Rattus norvegicus Mypn, Myopalladin

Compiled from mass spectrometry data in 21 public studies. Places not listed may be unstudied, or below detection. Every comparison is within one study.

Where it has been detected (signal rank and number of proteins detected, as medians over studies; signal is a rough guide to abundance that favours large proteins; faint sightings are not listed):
lung — no. 670 of 5100 (1 study)
right atrium — no. 920 of 5700 (1 study)
plantaris muscle — no. 420 of 1100 (1 study)
left atrium — no. 1000 of 5600 (1 study)
heart — no. 980 of 4300 (8 studies, middle half 710 to 1100)
heart left ventricle — no. 920 of 3300 (4 studies, 600 to 1300)
left ventricle — no. 1200 of 5400 (1 study)
right ventricle — no. 1200 of 5300 (1 study)
skeletal muscle — no. 990 of 3400 (1 study)
kidney — no. 2000 of 5100 (1 study)
cardiomyocytes — no. 2300 of 4800 (2 studies, 2000 to 2600)
liver — no. 2200 of 4100 (1 study)
testis — no. 3000 of 5600 (1 study)

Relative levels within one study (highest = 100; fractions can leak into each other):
lung 100, skeletal muscle 63, kidney 27, testis 14

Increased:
7-day myotubes vs undifferentiated myoblasts — membrane-enriched fraction of rat L6 myoblast cell line differentiated into myotubes — 1.6x (n=3)

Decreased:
Tbx18 transduction vs GFP transduction — neonatal rat ventricular myocytes in culture — 1.3x (n=5)

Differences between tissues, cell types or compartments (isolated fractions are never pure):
lung vs kidney — Rattus norvegicus — 3.5x higher (n=4)
leg muscle vs kidney — Rattus norvegicus — 2.4x higher (n=4)
testis vs kidney — Rattus norvegicus — 1.8x lower (n=4)

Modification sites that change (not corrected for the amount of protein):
S189 phosphorylation (D4A7X7): hyperosmotic stress vs untreated — differentiated rat L6 myotubes — 2.6x higher (n=3)
S619 phosphorylation (D4A7X7): DNP vs untreated — differentiated rat L6 myotubes — 2.1x lower (n=4)
S623 phosphorylation (D4A7X7): hyperosmotic stress vs untreated — differentiated rat L6 myotubes — 1.6x higher (n=3)
S660 phosphorylation (D4A7X7): hyperosmotic stress vs untreated — differentiated rat L6 myotubes — 4.6x higher (n=3)
S663 phosphorylation (D4A7X7): hyperosmotic stress vs untreated — differentiated rat L6 myotubes — 4.5x higher (n=3)